# Rad51b (DNA repair protein RAD51 homolog 2) in Mus musculus

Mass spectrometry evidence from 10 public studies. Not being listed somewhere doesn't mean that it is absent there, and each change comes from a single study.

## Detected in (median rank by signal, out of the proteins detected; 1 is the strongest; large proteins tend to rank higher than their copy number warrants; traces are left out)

- mini-oocytes | rank 2900 of 6000 (1 study)
- spinal cord stem cell cultures | rank 4200 of 7700 (1 study)
- bone marrow-derived macrophages | rank 4300 of 7800 (1 study)
- MH22a cells | rank 4100 of 6300 (1 study)
- B cells | rank 4800 of 7500 (1 study)
- posterior presomitic mesoderm | rank 4900 of 7400 (1 study)
- testis | rank 5900 of 8600 (1 study)

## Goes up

- splenic CD23+ B cells from mice, purified and stimulated in vitro | TLR9 ligand added vs none, in wild-type B cells stimulated with anti-IgM and anti-CD40 | 1.3-fold (n=4)

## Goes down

- primary CD4+ T cells from mice transduced with an empty vector | CD3/CD28 activation for 24 h vs non-stimulated, empty vector | 1.6-fold (n=4)
- oocytes isolated from mouse ovaries | postnatal day 5 vs day 2 | 5.8-fold (n=6)

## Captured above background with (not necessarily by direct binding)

- nucleic acid affinity pull-downs from lysates of mouse RAW 264.7 macrophages | 5' triphosphate ssRNA vs 5' hydroxyl ssRNA | quantified only in ssRNA-PPP (n=4)